Title: Putrescine export system ATP-binding protein SapD (sapD) in Escherichia coli [P0AAH4]

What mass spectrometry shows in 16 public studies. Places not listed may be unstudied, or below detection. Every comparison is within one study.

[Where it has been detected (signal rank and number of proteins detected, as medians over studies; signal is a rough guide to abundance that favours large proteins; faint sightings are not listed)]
* cultured cells — #1200 of 2300 (11 studies, middle half 1000 to 1400)
* cultured cells (Escherichia coli with Escherichia virus T7) — #1500 of 2700 (1 study)
* biofilm — #1600 of 2400 (1 study)

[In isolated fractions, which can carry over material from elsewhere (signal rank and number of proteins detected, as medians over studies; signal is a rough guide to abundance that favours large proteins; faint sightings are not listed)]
* cultured cells, membrane vesicles, gradient fraction 4 — #340 of 2000 (1 study)
* cultured cells, membrane vesicles, gradient fraction 3 — #350 of 1600 (1 study)
* cultured cells, membrane vesicles, gradient fraction 5 — #400 of 2000 (1 study)
* cultured cells, membrane vesicles, gradient fraction 6 — #470 of 2000 (1 study)
* cultured cells, membranes — #530 of 2000 (1 study)
* cultured cells, membrane vesicles, gradient fraction 7 — #560 of 2000 (1 study)
* cultured cells, membrane vesicles, gradient fraction 11 — #560 of 1900 (1 study)

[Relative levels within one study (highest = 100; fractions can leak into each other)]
* fractions of cultured cells: membrane vesicles, gradient fraction 4 100, membrane vesicles, gradient fraction 3 83, membrane vesicles, gradient fraction 5 78, membrane vesicles, gradient fraction 6 61, down to membrane vesicles 31

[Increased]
* Escherichia coli ATCC 25922 grown to early stationary phase in Mueller-Hinton broth | nitroxoline-resistant mutant M7 vs wild type | 1.8× (n=4)
* Escherichia coli K-12 MG1655 cultures | lon E240K suppressor vs rnpA49 parent, both at 40 C | 1.5× (n=2)
* Escherichia coli K-12 MG1655 cultures | 5x rnpA49 amplification vs rnpA49 parent, both at 40 C | 1.4× (n=2)

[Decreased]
* Escherichia coli K-12 cells | valine added vs no addition, editing-deficient IleRS | 1.7× (n=4)
* Escherichia coli K-12 MG1655 cells grown in Gutnick minimal medium and nitrogen-starved for 24 h | hfq deletion vs wild type | 1.7× (n=3)
* Escherichia coli BW25113 cells grown in Mueller Hinton broth, exponential phase | tolC ybjP double deletion vs wild type, exponential phase | 1.6× (n=3)

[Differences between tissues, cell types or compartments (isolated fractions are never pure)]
* Escherichia coli K-12 MG1655 cells grown in LB to early stationary phase | Tris/SDS-soluble fraction vs Tris-soluble fraction | quantified only in SDS-soluble (n=3)